DCTN2 (Uncharacterized protein) in Cavia porcellus

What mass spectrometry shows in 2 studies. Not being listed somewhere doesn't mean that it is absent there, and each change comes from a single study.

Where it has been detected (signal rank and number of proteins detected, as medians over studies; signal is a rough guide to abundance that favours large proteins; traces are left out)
* retina | rank 350 of 6600 (1 study)
* sclera | rank 410 of 6100 (1 study)
* choroid | rank 520 of 6700 (1 study)
* cochlea | rank 680 of 1300 (1 study)